**Cysteine-rich secretory protein 3 (CRISP3), Homo sapiens**

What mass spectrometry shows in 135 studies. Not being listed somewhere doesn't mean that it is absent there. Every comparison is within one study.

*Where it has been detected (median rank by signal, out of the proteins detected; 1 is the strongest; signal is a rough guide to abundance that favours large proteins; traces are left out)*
saliva (microbial community with Homo sapiens)  rank 55 of 1100 (1 study)
salivary gland stones  rank 23 of 190 (2 studies, 5 to 41)
uterine fluid  rank 120 of 2400 (1 study)
saliva  rank 68 of 530 (14 studies, middle half 40 to 130)
seminal plasma  rank 80 of 460 (2 studies, 58 to 100)
semen  rank 130 of 1300 (2 studies, 97 to 170)
nasal secretions  rank 150 of 1400 (1 study)
blood neutrophils  rank 260 of 3800 (9 studies, middle half 230 to 290)
sputum  rank 190 of 1400 (4 studies, 56 to 370)
neutrophils  rank 350 of 2900 (5 studies, 120 to 790)
cervix  rank 140 of 460 (1 study)
low-density neutrophils  rank 400 of 3100 (1 study)
seminal vesicle  rank 360 of 1800 (1 study)
follicular fluid  rank 310 of 980 (1 study)
bronchoalveolar lavage fluid  rank 380 of 1400 (4 studies, 60 to 3200)
gingival crevicular fluid  rank 320 of 880 (1 study)
wound fluid  rank 300 of 750 (1 study)
blood plasma  rank 250 of 480 (18 studies, middle half 230 to 270)
dental plaque (microbial community with Homo sapiens)  rank 580 of 2500 (1 study)
aqueous humor  rank 460 of 1500 (2 studies, 390 to 520)
blood serum  rank 250 of 420 (8 studies, middle half 210 to 290)
drain fluid  rank 480 of 1500 (1 study)
prostate tumor orthograft (Homo sapiens with Mus musculus)  rank 700 of 3100 (1 study)
sweat  rank 380 of 920 (2 studies, 380 to 390)
urine  rank 520 of 1500 (7 studies, 330 to 890)
bronchoalveolar lavage fluid (Homo sapiens with Severe acute respiratory syndrome coronavirus 2)  rank 380 of 720 (1 study)
sperm  rank 900 of 2600 (3 studies, 410 to 5300)
surgical drain fluid  rank 860 of 1700 (1 study)
esophagus  rank 1500 of 4100 (2 studies, 690 to 2200)
cerebrospinal fluid  rank 870 of 1400 (4 studies, 550 to 1100)
tear fluid  rank 1500 of 2700 (4 studies, 1000 to 1800)
prostate  rank 1500 of 2500 (1 study)
kidney  rank 1600 of 2900 (1 study)
skin  rank 1900 of 3100 (2 studies, 1500 to 2200)
vertebra  rank 3000 of 5700 (1 study)
skull  rank 3200 of 5100 (1 study)
head and neck squamous cell carcinoma tumor  rank 4300 of 9200 (1 study)
colon  rank 3300 of 4800 (1 study)
pelvis  rank 3500 of 5400 (1 study)
skin organoid epidermis  rank 4000 of 7100 (1 study)
lung  rank 4800 of 9800 (2 studies, 3900 to 5800)
pleura  rank 3800 of 5500 (1 study)
pancreas  rank 4100 of 6400 (1 study)
tumor  rank 4100 of 6200 (1 study)
metastatic pancreatic ductal adenocarcinoma tumor  rank 4600 of 7000 (1 study)
breast  rank 4800 of 7300 (1 study)

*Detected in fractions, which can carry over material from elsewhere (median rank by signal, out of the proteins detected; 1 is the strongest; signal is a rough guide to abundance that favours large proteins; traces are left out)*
neutrophils, neutrophil extracellular traps  rank 27 of 640 (1 study)
salivary pellicle, 3-min pellicle  rank 80 of 470 (1 study)
salivary pellicle, pellicle  rank 86 of 450 (1 study)
wound fluid, peptide fraction (<30 kDa filtrate)  rank 160 of 840 (1 study)
blood plasma, depleted of abundant proteins  rank 160 of 810 (10 studies, middle half 130 to 190)
saliva, extracellular vesicles  rank 210 of 900 (2 studies, 180 to 250)
blood serum, depleted of abundant proteins  rank 230 of 900 (2 studies, 170 to 290)
MDA-MB-468 cells, culture medium  rank 600 of 2400 (1 study)

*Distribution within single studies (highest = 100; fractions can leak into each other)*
Kupffer cells 100
fractions of blood plasma: depleted of abundant proteins 100, whole 25, extracellular vesicles 24

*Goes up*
albumin-depleted amniotic fluid from pregnant women; about 26 weeks vs about 20 weeks of gestation: 1.6× (n=7)
albumin-depleted amniotic fluid from pregnant women; about 31-33 weeks vs about 20 weeks of gestation: 2.5× (n=7)
albumin-depleted amniotic fluid from pregnant women; about 31-33 weeks vs about 26 weeks of gestation: 1.5× (n=7)
blood plasma of adult humans depleted of 14 abundant proteins; dilated cardiomyopathy vs healthy controls: quantified only in DCM (n=25)
serum from human adults depleted of abundant proteins; 4 months after COVID-19 vs acute phase: 1.9× (n=16)
stimulated whole saliva pooled from healthy adult volunteers; 0.22 um filtration vs non-processed: 2.2× (n=3)
stimulated whole saliva pooled from healthy adult volunteers; pasteurization (65 C, 30 min) vs non-processed: 2.4× (n=3)
full-thickness skin biopsies from leg wounds of healthy older adults; 2 days after wounding vs 1 day after wounding: 3.7× (n=14)
full-thickness skin biopsies from leg wounds of healthy older adults; 7 days after wounding vs 1 day after wounding: 1.9× (n=14)
tissue-engineered human veins; reconditioning with whole blood vs decellularized: 2.6× (n=15)

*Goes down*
purified blood neutrophil granulocytes from humans; chronic granulomatous disease vs healthy: 1.9× (n=5)
high-abundance-protein-depleted serum from adult humans; COVID-19 patients vs healthy controls: 1.8× (n=7)
serum from human adults; ARDS vs healthy controls: 2× (n=5)
surgically resected breast tissue from patients with triple-negative breast cancer; triple-negative breast tumor vs matched adjacent non-tumor tissue: 1.8× (n=9)
esophageal biopsies from people; active eosinophilic esophagitis vs controls without active disease: 15× (n=15)
neutrophil extracellular traps released by human blood neutrophils; PAR2 agonist AC 264613 (100 µM, 3 h) vs untreated: 3.8× (n=3)

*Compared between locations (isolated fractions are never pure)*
Homo sapiens; low-density vs normal-density neutrophils, both from G-CSF-treated donors: 7.2× lower (n=6)